# CE 14:0

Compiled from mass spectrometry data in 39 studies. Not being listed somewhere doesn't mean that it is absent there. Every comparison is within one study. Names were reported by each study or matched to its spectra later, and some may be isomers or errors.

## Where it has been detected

blood plasma (Homo sapiens)	11 studies
feces (Homo sapiens)	4 studies
liver (Mus musculus)	4 studies
breast cancer cell lines (Homo sapiens)	2 studies
kidney cancer cell lines (Homo sapiens)	2 studies
liver cancer cell lines (Homo sapiens)	2 studies
prostate cancer cell lines (Homo sapiens)	2 studies
stomach cancer cell lines (Homo sapiens)	2 studies
thyroid cancer cells (Homo sapiens)	2 studies
urinary tract cancer cells (Homo sapiens)	2 studies
blood plasma (Mus musculus)	2 studies
blood serum (Bos taurus)	1 study
autonomic ganglia cancer cell lines (Homo sapiens)	1 study
biliary tract cancer cell lines (Homo sapiens)	1 study
bone cancer cell lines (Homo sapiens)	1 study
central nervous system cancer cell lines (Homo sapiens)	1 study
endometrium cancer cell lines (Homo sapiens)	1 study
haematopoietic and lymphoid cancer cell lines (Homo sapiens)	1 study
large intestine cancer cell lines (Homo sapiens)	1 study
lung cancer cell lines (Homo sapiens)	1 study
esophagus cancer cell lines (Homo sapiens)	1 study
ovary cancer cell lines (Homo sapiens)	1 study
pancreas cancer cell lines (Homo sapiens)	1 study
pleura cancer cell lines (Homo sapiens)	1 study
salivary gland cancer cell lines (Homo sapiens)	1 study
skin cancer cell lines (Homo sapiens)	1 study
soft tissue cancer cell lines (Homo sapiens)	1 study
upper aerodigestive tract cancer cell lines (Homo sapiens)	1 study
CML cell lines (Homo sapiens)	1 study
Ewing sarcoma cell lines (Homo sapiens)	1 study
T-cell lymphoma cell lines (Homo sapiens)	1 study
bile duct cancer cell lines (Homo sapiens)	1 study
chondrosarcoma cell lines (Homo sapiens)	1 study
colorectal cancer cell lines (Homo sapiens)	1 study
endometrial cancer cell lines (Homo sapiens)	1 study
esophageal cancer cell lines (Homo sapiens)	1 study
glioma cells (Homo sapiens)	1 study
NSCLC cell lines (Homo sapiens)	1 study
diffuse large B-cell lymphoma cell lines (Homo sapiens)	1 study
Hodgkin lymphoma cell lines (Homo sapiens)	1 study
medulloblastoma cell lines (Homo sapiens)	1 study
melanoma cell lines (Homo sapiens)	1 study
mesothelioma cell lines (Homo sapiens)	1 study
neuroblastoma cell lines (Homo sapiens)	1 study
osteosarcoma cell lines (Homo sapiens)	1 study
ovarian cancer cell lines (Homo sapiens)	1 study
pancreatic cancer cell lines (Homo sapiens)	1 study
soft tissue sarcoma cells (Homo sapiens)	1 study
upper aerodigestive cancer cells (Homo sapiens)	1 study
blood serum (Homo sapiens)	1 study
HEK293T cells (Homo sapiens)	1 study
thyroid (Homo sapiens)	1 study
umbilical cord blood plasma (Homo sapiens)	1 study
MCF-7 cells (Homo sapiens)	1 study
T-47D cells (Homo sapiens)	1 study
A549 cells (Homo sapiens)	1 study
HT-1080 cells (Homo sapiens)	1 study
adrenal gland (Mus musculus)	1 study
brain (Mus musculus)	1 study
testis (Mus musculus)	1 study
heart (Mus musculus)	1 study
bone marrow-derived macrophages (Mus musculus)	1 study
liver tumor (Mus musculus)	1 study
cerebral cortex (Mus musculus)	1 study
CD4+ T cells (Mus musculus)	1 study
feces (microbial community with Homo sapiens)	1 study

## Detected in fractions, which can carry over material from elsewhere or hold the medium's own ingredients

SH-SY5Y cells, endolysosomes (Homo sapiens)	1 study
frontal cortex, extracellular vesicles (Homo sapiens)	1 study
kidney cortex, mitochondria (Rattus norvegicus)	1 study

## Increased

human A549 lung cancer cells with doxycycline-inducible NRF2 shRNA and rescue construct | NRF2 Neh4,5 mutant vs luciferase construct, both with doxycycline | 1.6-fold (n=4)
blood plasma of adult male FVB/N mice | swim training (4 weeks) vs non-swimming | 1.9-fold (n=6)
plasma of female mice with experimental autoimmune encephalomyelitis | lauric acid-rich diet vs normal chow, both with vehicle | 17-fold (n=9)
bone marrow-derived macrophages from male C57BL/6J mice | acetylated LDL preload vs untreated | 460-fold (n=4)
bone marrow-derived macrophages from male C57BL/6J mice | TLR3 ligand (48 h) vs untreated | 38-fold (n=4)
bone marrow-derived macrophages from male C57BL/6J mice | TLR4 ligand (48 h) vs untreated | 36-fold (n=4)
bone marrow-derived macrophages from male C57BL/6J mice | TLR7 ligand (48 h) vs untreated | 2.4-fold (n=4); this study has 3 more such comparisons
bone marrow-derived macrophages differentiated in culture from C57BL/6J mice | TLR2 ligand (24 h) vs untreated | 1.5-fold (n=4)
bone marrow-derived macrophages differentiated in culture from C57BL/6J mice | TLR3 ligand (24 h) vs untreated | 24-fold (n=4)
bone marrow-derived macrophages differentiated in culture from C57BL/6J mice | TLR4 ligand (24 h) vs untreated | 10-fold (n=4)
bone marrow-derived macrophages differentiated in culture from C57BL/6J mice | TLR7 ligand (24 h) vs untreated | 3.5-fold (n=4); this study has 6 more such comparisons
bone marrow-derived macrophages from C57BL/6J mice | TLR3 ligand (48 h) vs untreated, wild type | 21-fold (n=3)
bone marrow-derived macrophages from C57BL/6J mice | TLR4 ligand (48 h) vs untreated, wild type | 14-fold (n=4)
bone marrow-derived macrophages from C57BL/6J mice | TLR3 ligand (48 h) vs untreated, TRIF knockout | 3.1-fold (n=4)
bone marrow-derived macrophages from C57BL/6J mice | TLR2 ligand (48 h) vs untreated | 1.7-fold (n=4)
bone marrow-derived macrophages from C57BL/6J mice | TLR3 ligand (48 h) vs untreated | 66-fold (n=4)
bone marrow-derived macrophages from C57BL/6J mice | TLR4 ligand (48 h) vs untreated | 25-fold (n=4)
bone marrow-derived macrophages from C57BL/6J mice | TLR7 ligand (48 h) vs untreated | 21-fold (n=4); this study has 2 more such comparisons
bone marrow-derived macrophages from C57BL/6J mice, wild-type | interferon-beta vs untreated | 1.9-fold (n=4)
bone marrow-derived macrophages from C57BL/6J mice, wild-type | interferon-gamma vs untreated | 4.4-fold (n=4)
bone marrow-derived macrophages from C57BL/6J mice, wild-type | TLR3 ligand vs untreated | 27-fold (n=4)
bone marrow-derived macrophages from C57BL/6J mice, wild-type | TLR4 ligand vs untreated | 17-fold (n=4); this study has 2 more such comparisons
stool of healthy adult volunteers | exclusive enteral nutrition diet vs omnivore diet | 2.5-fold (n=10)
human MCF-7 breast cancer cells | giredestrant plus palbociclib (7 days) vs DMSO | 2.6-fold (n=4)
thioglycollate-elicited peritoneal macrophages of male mice | high cholesterol/high fat diet vs normal diet, both wild type | 36-fold (n=9)
thioglycollate-elicited peritoneal macrophages of male mice | high cholesterol/high fat diet vs normal diet, both Ldlr knockout | 25-fold (n=9)
thioglycollate-elicited peritoneal macrophages of male mice | Ldlr knockout vs wild type, both on normal diet | 5.7-fold (n=9)
thioglycollate-elicited peritoneal macrophages of male mice | Ldlr knockout vs wild type, both on high cholesterol/high fat diet | 3.9-fold (n=9)
human T-47D breast cancer cells | palbociclib (200 nM, 7 days) vs DMSO | 1.8-fold (n=4)
human T-47D breast cancer cells | giredestrant plus palbociclib (7 days) vs DMSO | 2.3-fold (n=4)

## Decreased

human A549 lung cancer cells with doxycycline-inducible NRF2 shRNA and rescue construct | doxycycline vs no doxycycline, luciferase construct | 1.6-fold (n=4)
blood plasma of adult male FVB/NJ mice | streptozotocin-induced diabetes (16 weeks) vs non-diabetic vehicle | 3.3-fold (n=6)
bone marrow-derived macrophages from C57BL/6J mice, IFNAR knockout | TLR4 ligand vs untreated, in IFNAR knockout cells | 1.8-fold (n=4)
human T-47D breast cancer cells | giredestrant (1 nM, 7 days) vs DMSO | 2.4-fold (n=4)